Title: ECM42 (Arginine biosynthesis bifunctional protein ArgJ, mitochondrial), Candida albicans

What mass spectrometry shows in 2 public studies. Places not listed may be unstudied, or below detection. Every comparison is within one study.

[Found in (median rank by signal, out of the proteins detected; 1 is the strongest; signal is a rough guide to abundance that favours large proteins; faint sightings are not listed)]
* cultured cells; no. 2300 of 3800 (2 studies, 2200 to 2400)

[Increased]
* Lee medium vs YNB minimal medium — Candida albicans SC5314 cells — 2.1x (n=4)
* 60 min copper stress vs before copper, wild type — Candida albicans cells — 1.6x (n=2)

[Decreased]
* Spider medium vs YNB minimal medium — Candida albicans SC5314 cells — 5.5x (n=4)
* gid5 deletion vs wild type — Candida albicans cells — 1.6x (n=3)